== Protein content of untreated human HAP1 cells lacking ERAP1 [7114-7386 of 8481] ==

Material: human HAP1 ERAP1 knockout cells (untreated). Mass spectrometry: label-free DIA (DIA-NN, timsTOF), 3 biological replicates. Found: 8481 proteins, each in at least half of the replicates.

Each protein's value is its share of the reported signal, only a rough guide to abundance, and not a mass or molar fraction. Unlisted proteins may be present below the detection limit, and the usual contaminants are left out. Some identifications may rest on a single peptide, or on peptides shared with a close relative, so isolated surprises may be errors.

POLI	14 ppm
SYN3	14 ppm
PLSCR3	14 ppm
POLR1H	14 ppm
FEM1A	14 ppm
SFXN3	14 ppm
FGFR4	14 ppm
ARHGAP12	14 ppm
CTDSPL	14 ppm
TNIP1	14 ppm
DUSP11	14 ppm
SOBP	14 ppm
MT-ND4	14 ppm
SIX5	14 ppm
PPM1D	14 ppm
DBF4	14 ppm
DTNB	14 ppm
CEBPG	14 ppm
CCDC174	14 ppm
PPP1R11	14 ppm
TXNDC16	14 ppm
SLC25A28	14 ppm
CACUL1	14 ppm
CEP128	14 ppm
GON7	14 ppm
INTS15	14 ppm
KAT2A	14 ppm
DLX5	14 ppm
RIPK2	14 ppm
ZMYM6	14 ppm
TSPAN15	14 ppm
MPHOSPH9	14 ppm
ARID4A	14 ppm
RPUSD1	14 ppm, seen in 2 of 3
ZDHHC7	14 ppm
ERICH5	14 ppm
HYCC2	14 ppm
TTC17	14 ppm
TCF4	14 ppm
RIMKLB	14 ppm
AP4B1	13 ppm
NKIRAS1	13 ppm
CINP	13 ppm
ANO10	13 ppm
SLC31A1	13 ppm
ATG4C	13 ppm
ITGA3	13 ppm, seen in 2 of 3
GON4L	13 ppm
SLC38A10	13 ppm
PLCD3	13 ppm
ZZZ3	13 ppm
NDUFAF6	13 ppm
QSOX1	13 ppm
TXNRD3	13 ppm
BCDIN3D	13 ppm
TM2D3	13 ppm
ALKBH8	13 ppm
STK33	13 ppm
STRADB	13 ppm
ITPKC	13 ppm
NCOA1	13 ppm
NFYA	13 ppm
SLC67A1	13 ppm
MED7	13 ppm
ESAM	13 ppm
CFAP410	13 ppm
ZFP64	13 ppm
ADCY6	13 ppm
SP110	13 ppm
SELENOW	13 ppm, seen in 2 of 3
MED9	13 ppm
R3HDM2	13 ppm
BCL11A	13 ppm
FANCA	13 ppm
MLLT11	13 ppm
PPP3R1	13 ppm
PACS2	13 ppm
CALCOCO1	13 ppm
FAM219A	13 ppm
DOT1L	13 ppm
LMTK2	13 ppm
TMEFF1	13 ppm
CLUAP1	13 ppm
LYSMD3	13 ppm
ZC3H6	13 ppm
PHF21A	13 ppm
COX17	13 ppm
KIF5A	13 ppm
AGPAT4	13 ppm
CCDC18	13 ppm
RTEL1	13 ppm
RNF41	13 ppm
MLXIP	13 ppm
TENT2	13 ppm
EOLA1/EOLA2	13 ppm
NUS1	13 ppm
SLIT2	13 ppm
PIP4P2	13 ppm
FANCG	13 ppm
ABHD4	13 ppm
KMT5B	13 ppm
TSC1	13 ppm
MINK1	13 ppm
PIK3AP1	13 ppm
IRX5	13 ppm
FNIP1	13 ppm
PCDH18	13 ppm
ANKRD39	13 ppm
CENPT	13 ppm
ZNF865	13 ppm
TIFA	13 ppm
CDC25B	13 ppm, seen in 2 of 3
ABITRAM	13 ppm
C1QL4	13 ppm
FBN1	13 ppm
E2F4	13 ppm
KLHL17	13 ppm
RAPGEF2	13 ppm
SLC18B1	13 ppm
TRAF3	13 ppm
ING1	13 ppm
LIPT2	13 ppm
GAP43	13 ppm
MICOS13	13 ppm
SAMD4A	13 ppm
SNAPC5	13 ppm
SLC25A26	13 ppm
MRPS14	13 ppm
UBN1	13 ppm
NIN	13 ppm
DCBLD1	13 ppm
ARHGAP4	13 ppm
CENPN	13 ppm
CLDN7	13 ppm
TMEM175	13 ppm
MAST3	13 ppm
SNX13	13 ppm
PIGX	13 ppm
ZUP1	13 ppm
UST	13 ppm
AP5M1	13 ppm
PIGN	13 ppm
PTRH1	13 ppm
FOXJ2	13 ppm
PEX13	13 ppm
MT-ND5	13 ppm
DEPDC1	13 ppm
TRIM35	13 ppm
ALKBH7	13 ppm
SANBR	13 ppm
TP53INP2	13 ppm
ARSA	13 ppm
PNKD	13 ppm
ACVR1B	13 ppm
DHRSX	13 ppm
YY1AP1	13 ppm
TAF1B	13 ppm
DET1	13 ppm
ZSCAN29	13 ppm
TRAK1	13 ppm
MORC4	13 ppm
RAB3IP	13 ppm
CRTC2	13 ppm
YY2	13 ppm, seen in 2 of 3
MGST2	13 ppm
PHLDB3	13 ppm
TMEM222	13 ppm
AGGF1	13 ppm
ATP9B	13 ppm
ATP11B	13 ppm
BST2	13 ppm, seen in 2 of 3
NFKBIA	13 ppm, seen in 2 of 3
MFSD6	13 ppm
DNAL1	13 ppm
ZFP1	13 ppm
INIP	12 ppm
CEBPB	12 ppm
RAB11FIP2	12 ppm
C2orf69	12 ppm
HOXA7	12 ppm
LANCL3	12 ppm
RAB5IF	12 ppm
ECHDC3	12 ppm, seen in 2 of 3
TULP3	12 ppm
ZFYVE26	12 ppm
SLC39A1	12 ppm, seen in 2 of 3
ING2	12 ppm
RASA2	12 ppm
RAB33A	12 ppm
ATF6	12 ppm
REEP3	12 ppm
CDO1	12 ppm
SLITRK2	12 ppm
C2CD3	12 ppm
IFT46	12 ppm
OSBP2	12 ppm
ILRUN	12 ppm
VCAM1	12 ppm
EVI5L	12 ppm
TPGS1	12 ppm
MRS2	12 ppm
OMA1	12 ppm
TMUB2	12 ppm
RAB22A	12 ppm
UBOX5	12 ppm
MZT1	12 ppm, seen in 2 of 3
CRY2	12 ppm
MFHAS1	12 ppm
SLC10A7	12 ppm
FBXW5	12 ppm
PCDH1	12 ppm
ZNF8	12 ppm
ZNF280D	12 ppm
NAB1	12 ppm
KMT5A	12 ppm
GFOD2	12 ppm
PANX2	12 ppm
LTBP4	12 ppm
PGAP1	12 ppm
FBXO33	12 ppm
ZCCHC14	12 ppm
GTF2H2C	12 ppm
MAGI1	12 ppm
FAM171A2	12 ppm
GLI3	12 ppm
ALKBH1	12 ppm
BLTP2	12 ppm
HERPUD2	12 ppm
FKBP1B	12 ppm
CA5B	12 ppm
PGGHG	12 ppm
TBC1D8B	12 ppm
ETV3	12 ppm
TRIM36	12 ppm
NYNRIN	12 ppm
SERAC1	12 ppm
JUND	12 ppm
FBXO46	12 ppm
G6PC3	12 ppm
LPIN3	12 ppm
ALS2	12 ppm
GPC2	12 ppm
NKX2-1	12 ppm
PUS7L	12 ppm
TMEM101	12 ppm, seen in 2 of 3
RFXAP	12 ppm
KCTD10	12 ppm
ARF3	12 ppm
STOML1	12 ppm
CSPP1	12 ppm
BBS7	12 ppm
FAM185A	12 ppm
TBC1D14	12 ppm
MUS81	12 ppm
CHST3	12 ppm
PRKAR1B	12 ppm
PLXNC1	12 ppm
BAHD1	12 ppm
LHX2	12 ppm
IRAK4	12 ppm
EBAG9	12 ppm
CCDC28A	12 ppm
DUSP7	12 ppm
CAMKMT	12 ppm
CRTC1	12 ppm
MTMR8	12 ppm
ITGB1BP1	12 ppm
FUT11	12 ppm
SIRT7	12 ppm
ANKRD26	12 ppm
WWC3	12 ppm
SOCS2	12 ppm
IRF5	12 ppm